# Airim AFG2-interacting ribosome maturation factor in Mus musculus

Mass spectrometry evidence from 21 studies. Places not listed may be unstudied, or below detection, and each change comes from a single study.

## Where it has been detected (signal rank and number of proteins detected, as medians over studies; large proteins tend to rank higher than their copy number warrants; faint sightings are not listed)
• hepatocytes [#3500 of 5900 (2 studies, 1500 to 5400)]
• BMA3.1A7 cells [#3600 of 5500 (1 study)]
• embryonic stem cells [#3400 of 4900 (3 studies, 2100 to 5300)]
• CD8+ T cells [#4200 of 6700 (3 studies, 3800 to 4600)]
• testis [#4700 of 8600 (1 study)]
• T cells [#4600 of 7400 (1 study)]
• CGR8 cells [#4200 of 6000 (1 study)]
• Hepa 1-6 cells [#4800 of 7800 (1 study)]
• Th2 cells [#4600 of 7200 (1 study)]
• embryonic fibroblasts [#5400 of 8800 (1 study)]
• liver [#5600 of 8600 (3 studies, 1700 to 5700)]

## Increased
• activated vs naive, in primary B cells from mouse lymph nodes: quantified only in Activated control (n=3)
• round spermatids vs late diplotene spermatocytes, in sorted male germ cells from mouse testis: 1.7x (n=3)
• zygotene vs leptotene spermatocytes, in sorted male germ cells from mouse testis: 1.6x (n=3)
• cold (5 °C) vs thermoneutral (30 °C), 3 weeks, in subcutaneous white adipose tissue of male C57BL/6J mice: 1.8x (n=5)

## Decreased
• Elp3 knockout vs control, both DMSO, in mouse EPP2 pancreatic cancer cells with doxycycline-induced Cas9: 1.5x (n=5)
• 24 h 2D culture of primary hepatocytes vs whole liver, in primary hepatocytes isolated from liver of adult male C57BL/6NTac mice and 2D-cultured vs liver of adult male C57BL/6NTac mice: 2x (n=8)
• early diplotene vs late pachytene spermatocytes, in sorted male germ cells from mouse testis: quantified only in Late pachytene (n=3)